== mad2l2 Mitotic spindle assembly checkpoint protein MAD2B in Xenopus laevis ==

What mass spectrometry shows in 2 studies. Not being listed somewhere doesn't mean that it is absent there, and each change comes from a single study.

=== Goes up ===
* UV-C irradiated DNA vs untreated DNA [sperm chromatin re-isolated from Xenopus laevis egg extract]: quantified only in UV-C (n=4)
* UV-C (2000 J/m2) treated vs untreated sperm chromatin, both in mock-depleted extract [chromatin-bound proteins from sperm chromatin incubated in Xenopus laevis egg extract]: 5.1-fold (n=4)

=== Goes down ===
* Polk depletion vs mock depletion, on UV-C treated sperm chromatin [chromatin-bound proteins from sperm chromatin incubated in Xenopus laevis egg extract]: 1.7-fold (n=4)
* Rev1 depletion vs mock depletion, on UV-C treated sperm chromatin [chromatin-bound proteins from sperm chromatin incubated in Xenopus laevis egg extract]: quantified only in UV mock (n=4)

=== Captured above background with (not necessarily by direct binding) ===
* SCAI-N antibody pull-down vs control IgG [antibody pull-downs from Xenopus laevis egg extract]: quantified only in SCAI-N (n=4)
* SCAI-C antibody pull-down vs control IgG [antibody pull-downs from Xenopus laevis egg extract]: quantified only in SCAI-C (n=4)